**Uncharacterized protein (A0A4X1UBF8) in Sus scrofa**

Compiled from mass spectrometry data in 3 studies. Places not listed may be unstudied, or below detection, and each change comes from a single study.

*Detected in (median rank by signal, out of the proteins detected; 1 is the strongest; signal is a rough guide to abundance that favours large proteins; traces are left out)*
• sperm [#120 of 1300 (1 study)]
• pituitary gland [#1300 of 6400 (1 study)]

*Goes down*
• backfat of Ningxiang barrow pigs; 240 days vs 60 days of age: 1.5× (n=3)